**Metabolites identified in a Parabacteroides distasonis culture grown 72 h without bile acids**

Parabacteroides distasonis is a common anaerobic bacterium of the human gut; it belongs to the Bacteroidales. It was grown for 72 hours in growth medium with no bile acids added, as the untreated reference in a study of how gut bacteria respond to bile acids. Compounds were named by matching tandem mass spectra to public spectral libraries.

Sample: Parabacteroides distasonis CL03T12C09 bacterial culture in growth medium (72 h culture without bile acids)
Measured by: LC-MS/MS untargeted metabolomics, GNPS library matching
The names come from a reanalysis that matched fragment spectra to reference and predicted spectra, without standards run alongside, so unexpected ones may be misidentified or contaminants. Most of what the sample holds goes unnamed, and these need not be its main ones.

Agmatine
cyclo(Tyr-Pro)
N-Acetylphenylalanine

Agmatine, which forms when arginine is decarboxylated, and N-acetylphenylalanine are likely products of bacterial amino acid metabolism. Cyclo(Tyr-Pro) is a diketopiperazine that bacteria produce, but it can also form in heated peptone media.